Title: Mus musculus Serine/threonine-protein phosphatase PP1-alpha catalytic subunit (Ppp1ca) (entries 1 to 228 of 456)

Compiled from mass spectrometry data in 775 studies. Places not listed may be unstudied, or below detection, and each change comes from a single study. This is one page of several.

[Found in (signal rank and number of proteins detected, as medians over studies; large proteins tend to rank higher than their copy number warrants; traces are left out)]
• iKras PDAC cells; no. 120 of 5100 (1 study)
• induced regulatory T cells; no. 120 of 3800 (1 study)
• reprogrammed hepatocytes; no. 120 of 3800 (1 study)
• MutuDC cells; no. 180 of 6400 (1 study)
• spleen T cells; no. 140 of 3300 (1 study)
• activated CD4+ T cells; no. 160 of 4600 (2 studies)
• bone marrow pro/pre-B cells; no. 180 of 4200 (1 study)
• γδT17 cells; no. 240 of 6100 (1 study)
• cortico-hippocampal neurons; no. 200 of 3800 (1 study)
• midbrain; no. 230 of 5100 (1 study)
• somites; no. 280 of 7500 (1 study)
• blood basophils; no. 200 of 3700 (1 study)
• Ba/F3 cells; no. 230 of 4900 (3 studies, 230 to 380)
• anterior presomitic mesoderm; no. 290 of 7500 (1 study)
• kidney medullary cells; no. 220 of 4200 (1 study)
• head; no. 260 of 5800 (1 study)
• NCU10K cells; no. 210 of 3600 (1 study)
• TtT/GF cells; no. 160 of 2000 (1 study)
• posterior presomitic mesoderm; no. 310 of 7400 (1 study)
• naive CD4+ T cells; no. 210 of 3500 (4 studies, 170 to 320)
• blood progenitor cells; no. 340 of 8300 (1 study)
• lung neutrophils; no. 240 of 4000 (2 studies, 170 to 300)
• kidney glomerulus; no. 360 of 8800 (1 study)
• muscle satellite cells; no. 200 of 2700 (1 study)
• bone marrow neutrophils; no. 260 of 4000 (3 studies, 240 to 400)
• splenic CD4+ T cells; no. 170 of 1700 (1 study)
• mesangial cells; no. 240 of 3500 (1 study)
• MIN6 cells; no. 310 of 5600 (2 studies, 150 to 470)
• hepatoma cells; no. 390 of 8600 (1 study)
• liver endothelial cells; no. 270 of 4100 (1 study)
• neural stem cells; no. 260 of 3600 (4 studies, 160 to 570)
• pericytes; no. 320 of 5000 (1 study)
• cortical neurons (Mus musculus with West Nile virus); no. 310 of 4800 (1 study)
• gastruloids; no. 320 of 5000 (1 study)
• CD4+ T cells; no. 360 of 6100 (9 studies, middle half 310 to 440)
• calvarial osteoblasts; no. 320 of 4800 (1 study)
• preosteoclasts; no. 350 of 5600 (1 study)
• peritoneal macrophages; no. 390 of 6800 (1 study)
• neuroblastoma tumor; no. 430 of 8200 (2 studies, 390 to 470)
• cortical thymic epithelial cells; no. 260 of 2900 (1 study)
• thymus; no. 430 of 7800 (3 studies, 310 to 510)
• splenic red pulp macrophages; no. 390 of 6400 (1 study)
• AML cells; no. 360 of 5600 (1 study)
• hippocampal graft (Homo sapiens with Mus musculus); no. 430 of 7600 (1 study)
• primary myoblasts; no. 320 of 4100 (1 study)
• colon (Mus musculus with Citrobacter rodentium); no. 340 of 4700 (1 study)
• activated splenocytes; no. 360 of 5000 (1 study)
• retinal progenitor cells; no. 350 of 4700 (1 study)
• spinal cord neural stem cells; no. 370 of 5400 (1 study)
• cortical cultures (Mus musculus with Human alphaherpesvirus 1); no. 340 of 4100 (1 study)
• cortical neurons; no. 370 of 4900 (7 studies, 240 to 2900)
• lung fibroblasts; no. 450 of 7100 (1 study)
• spinal cord macrophages; no. 490 of 8400 (1 study)
• primary neurons; no. 400 of 5000 (2 studies, 210 to 590)
• right atrium; no. 420 of 5500 (2 studies, 390 to 450)
• liver sinusoidal endothelial cells; no. 460 of 6500 (1 study)
• glomerular endothelial cells; no. 360 of 4000 (1 study)
• mIMCD-3 cells; no. 410 of 5100 (2 studies, 260 to 560)
• spleen; no. 450 of 6000 (12 studies, middle half 300 to 710)
• natural killer cells; no. 390 of 4600 (2 studies, 380 to 400)
• neocortex; no. 420 of 5100 (1 study)
• AML12 cells; no. 380 of 4100 (3 studies, 360 to 1100)
• left atrium; no. 430 of 5300 (2 studies, 400 to 460)
• neural progenitor cells; no. 290 of 2400 (3 studies, 270 to 640)
• embryonic fibroblasts; no. 410 of 4500 (24 studies, middle half 300 to 620)
• C2C12 cells; no. 470 of 6100 (2 studies, 470 to 480)
• cultured microglia; no. 510 of 7000 (1 study)
• intestinal epithelial cells; no. 520 of 7300 (1 study)
• Hoxb8 progenitor cells; no. 420 of 4800 (1 study)
• T cells; no. 440 of 5100 (4 studies, 390 to 630)
• cortical cultures; no. 400 of 4200 (1 study)
• BV-2 cells; no. 480 of 6000 (5 studies, 350 to 1800)
• orthotopic ovarian tumor; no. 190 of 930 (1 study)
• marginal zone B cells; no. 440 of 4900 (1 study)
• splenic marginal zone B cells; no. 440 of 4900 (1 study)
• skin; no. 450 of 5100 (2 studies, 340 to 570)
• peritoneal mast cells; no. 440 of 4700 (1 study)
• bone marrow inflammatory monocytes; no. 520 of 6700 (1 study)
• microglia; no. 480 of 5600 (10 studies, middle half 360 to 560)
• germinal vesicle oocytes; no. 400 of 3800 (2 studies, 370 to 430)
• lymph node T cells; no. 540 of 7000 (1 study)
• pancreatic cancer organoids; no. 470 of 5100 (1 study)
• C2C12 myoblasts; no. 280 of 1700 (1 study)
• lung tumor; no. 480 of 5000 (2 studies, 320 to 640)
• fetal liver HSPCs; no. 430 of 3800 (1 study)
• embryonic cerebral cortex; no. 550 of 6200 (2 studies, 380 to 710)
• lung adenocarcinoma cells; no. 520 of 5500 (1 study)
• ML-1 cells; no. 590 of 7000 (1 study)
• 3T3-L1 adipocytes; no. 390 of 3000 (1 study)
• CD8+ T cells; no. 580 of 6500 (15 studies, middle half 360 to 880)
• Hoxb8-derived neutrophils; no. 450 of 3900 (1 study)
• jejunum; no. 490 of 4500 (4 studies, 130 to 1300)
• skin fibroblasts; no. 540 of 5400 (1 study)
• spleen B cells; no. 570 of 5900 (2 studies, 230 to 920)
• medial prefrontal cortex; no. 370 of 2400 (1 study)
• hippocampal neurons; no. 670 of 8000 (1 study)
• mast cells; no. 610 of 6600 (1 study)
• B cells; no. 590 of 6000 (3 studies, 240 to 680)
• Pfa1 embryonic fibroblasts; no. 330 of 1900 (1 study)
• leukemia stem cells; no. 600 of 6100 (2 studies, 570 to 620)
• bone marrow monocytes; no. 500 of 4100 (1 study)
• bEnd.3 cells; no. 570 of 5300 (2 studies, 360 to 790)
• intestinal organoids; no. 540 of 4600 (3 studies, 460 to 600)
• activated B cells; no. 700 of 7800 (2 studies, 590 to 820)
• pre-B cells; no. 440 of 3000 (2 studies, 290 to 590)
• activated T cells; no. 380 of 2300 (1 study)
• RAW264.7 cells; no. 580 of 5100 (2 studies, 420 to 730)
• Th2 cells; no. 690 of 7200 (2 studies, 330 to 1000)
• subcutaneous adipose tissue; no. 640 of 6200 (2 studies, 630 to 650)
• immortalized macrophages; no. 480 of 3400 (2 studies, 360 to 600)
• hematopoietic progenitor cells; no. 660 of 6600 (1 study)
• MPC3 cells; no. 420 of 2500 (1 study)
• embryo; no. 610 of 5400 (2 studies, 350 to 880)
• hematopoietic stem cells; no. 580 of 4900 (2 studies, 560 to 610)
• Y1 cells; no. 490 of 3400 (1 study)
• embryonic stem cells; no. 600 of 5000 (25 studies, middle half 320 to 910)
• E0771 cells; no. 660 of 6000 (1 study)
• bone marrow; no. 440 of 2600 (5 studies, 180 to 650)
• right ventricle; no. 610 of 4900 (3 studies, 460 to 1300)
• peritoneal exudate cells; no. 600 of 4700 (1 study)
• visceral adipose tissue; no. 690 of 6300 (2 studies, 650 to 740)
• striatum; no. 600 of 4700 (11 studies, middle half 310 to 770)
• kidney abscess (Mus musculus with Staphylococcus aureus); no. 400 of 2100 (1 study)
• macrophages; no. 660 of 5500 (2 studies, 490 to 820)
• tenocytes; no. 700 of 6200 (1 study)
• pancreatic epithelial cells; no. 660 of 5400 (1 study)
• frontal cortex; no. 590 of 4200 (3 studies, 470 to 940)
• hepatocellular carcinoma tumor; no. 300 of 1100 (1 study)
• cerebral cortex; no. 610 of 4400 (12 studies, middle half 490 to 900)
• abscess interface (Mus musculus with Staphylococcus aureus); no. 430 of 2200 (1 study)
• RAW264.7 cells (Mus musculus with Streptococcus suis); no. 490 of 2800 (1 study)
• forebrain; no. 640 of 4700 (2 studies, 560 to 720)
• triceps brachii muscle; no. 420 of 2000 (1 study)
• kidney; no. 680 of 5100 (25 studies, middle half 570 to 1600)
• motor cortex; no. 440 of 2100 (1 study)
• glomeruli; no. 950 of 9700 (1 study)
• blastocyst; no. 620 of 4200 (5 studies, 310 to 1200)
• LM3 cells; no. 740 of 5800 (1 study)
• RIL-175 cells; no. 420 of 1900 (1 study)
• naive CD8+ T cells; no. 680 of 4700 (2 studies, 470 to 900)
• cytotoxic T cells; no. 820 of 6600 (5 studies, 230 to 890)
• forepaw; no. 600 of 3500 (1 study)
• Neuro-2a cells; no. 600 of 3500 (3 studies, 360 to 860)
• metaphase II oocytes; no. 410 of 1600 (1 study)
• liver-recruited macrophages; no. 690 of 4600 (1 study)
• GT1-7 cells; no. 620 of 3700 (1 study)
• lung; no. 730 of 5000 (19 studies, middle half 510 to 1000)
• large intestine; no. 890 of 7300 (1 study)
• Pfa1 cells; no. 670 of 4100 (1 study)
• gonadal white adipocytes; no. 920 of 7600 (1 study)
• tendon; no. 570 of 3000 (2 studies, 70 to 1100)
• spinal cord stem cell cultures; no. 740 of 4900 (1 study)
• IMG microglial cells; no. 920 of 7700 (2 studies, 850 to 1000)
• tail tendon; no. 510 of 2300 (1 study)
• bone marrow-derived macrophages; no. 630 of 3500 (10 studies, middle half 470 to 780)
• small cell lung cancer cells; no. 800 of 5700 (1 study)
• late 2-cell embryo; no. 760 of 5200 (2 studies, 660 to 870)
• podocytes; no. 780 of 5500 (2 studies, 300 to 1300)
• LLC cells; no. 780 of 5500 (1 study)
• pancreatic cancer cells; no. 900 of 7100 (1 study)
• back skin; no. 660 of 3600 (1 study)
• gonadal adipose tissue; no. 890 of 6400 (1 study)
• KP-1 cells; no. 670 of 3600 (1 study)
• stomach; no. 980 of 7700 (3 studies, 380 to 1300)
• hippocampus; no. 730 of 4200 (43 studies, middle half 450 to 1000)
• bone marrow stromal cells; no. 320 of 800 (1 study)
• morula; no. 570 of 2400 (4 studies, 350 to 920)
• late 1-cell embryo; no. 840 of 5200 (2 studies, 710 to 980)
• adipose tissue; no. 940 of 6500 (1 study)
• bone marrow-derived dendritic cells; no. 630 of 2900 (2 studies, 510 to 750)
• B16 cells; no. 880 of 5600 (1 study)
• mammary tumor cells; no. 620 of 2700 (1 study)
• cornea; no. 400 of 1100 (1 study)
• brain interstitial fluid; no. 270 of 510 (1 study)
• Hoxb8-derived macrophages; no. 860 of 5100 (2 studies, 790 to 920)
• bone marrow-derived macrophages (Mus musculus with Mycobacterium avium); no. 560 of 2100 (1 study)
• pancreatic islets; no. 1000 of 7000 (4 studies, 640 to 1100)
• cardiac endothelial cells; no. 560 of 2100 (1 study)
• pancreas; no. 1100 of 7400 (2 studies, 810 to 1300)
• MII oocytes; no. 880 of 5200 (3 studies, 540 to 1300)
• brain; no. 820 of 4400 (39 studies, middle half 380 to 1100)
• blood myeloid cells; no. 960 of 6000 (1 study)
• fibroblasts; no. 990 of 6400 (2 studies, 170 to 1800)
• KPK cells; no. 750 of 3700 (1 study)
• lung tumor-derived cells; no. 530 of 1800 (1 study)
• Hoxb8-FL cells; no. 640 of 2600 (1 study)
• pluripotent stem cells; no. 1000 of 7000 (1 study)
• C2C12 myotubes; no. 770 of 3700 (4 studies, 680 to 1000)
• 4-cell embryo; no. 530 of 1700 (4 studies, 350 to 880)
• corpus callosum; no. 910 of 5100 (2 studies, 440 to 1400)
• subcutaneous white adipose tissue; no. 980 of 5900 (2 studies, 880 to 1100)
• renal proximal tubule cells; no. 580 of 2000 (1 study)
• 2-cell embryo; no. 550 of 1800 (2 studies, 380 to 710)
• NIH-3T3 cells; no. 870 of 4600 (8 studies, middle half 510 to 1000)
• 1-cell embryo; no. 580 of 2000 (2 studies, 430 to 730)
• nucleus accumbens; no. 540 of 1700 (4 studies, 270 to 840)
• diaphragm; no. 1000 of 6100 (1 study)
• cardiac outflow tract; no. 1100 of 6200 (1 study)
• soleus muscle; no. 820 of 3800 (4 studies, 420 to 1400)
• alveolar macrophages; no. 850 of 4000 (1 study)
• 8-cell embryo; no. 590 of 1900 (4 studies, 360 to 820)
• cortex; no. 790 of 3400 (4 studies, 300 to 1000)
• quadriceps muscle; no. 870 of 4000 (3 studies, 420 to 1800)
• submandibular gland; no. 860 of 3900 (1 study)
• round spermatids; no. 1200 of 7000 (1 study)
• left ventricle; no. 970 of 4900 (4 studies, 460 to 1300)
• Hepa 1-6 cells; no. 1100 of 6100 (2 studies, 630 to 1600)
• bone marrow-derived dendritic cells (Mus musculus with Murine coronavirus); no. 710 of 2600 (1 study)
• ileum; no. 900 of 3800 (2 studies, 610 to 1200)
• kidney tubules; no. 1100 of 6100 (2 studies, 1000 to 1200)
• immortalized bone marrow-derived macrophages; no. 910 of 3900 (4 studies, 400 to 1800)
• brainstem; no. 1000 of 5000 (2 studies, 620 to 1400)
• hypothalamus; no. 920 of 3900 (7 studies, 240 to 1400)
• CT26 cells; no. 680 of 2100 (1 study)
• olfactory bulb; no. 900 of 3600 (3 studies, 820 to 1400)
• cerebellum; no. 1000 of 4500 (8 studies, middle half 710 to 1100)
• intestine; no. 1200 of 6000 (4 studies, 720 to 1500)
• Paneth cells (Mus musculus with Salmonella enterica); no. 1000 of 4600 (1 study)
• sublingual gland; no. 960 of 3900 (1 study)
• CLU177 cells; no. 1000 of 4100 (1 study)
• glomerulus; no. 1000 of 4100 (4 studies, 360 to 1900)
• lacrimal gland; no. 600 of 1500 (1 study)
• neural retina; no. 1200 of 6200 (2 studies, 1200 to 1300)
• skeletal muscle; no. 930 of 3500 (12 studies, middle half 500 to 1300)
• prefrontal cortex; no. 1200 of 5600 (4 studies, 320 to 2900)
• brown adipose tissue; no. 980 of 3800 (8 studies, middle half 750 to 1300)
• mini-oocytes; no. 1200 of 6000 (1 study)
• heart infarct border zone; no. 860 of 2900 (1 study)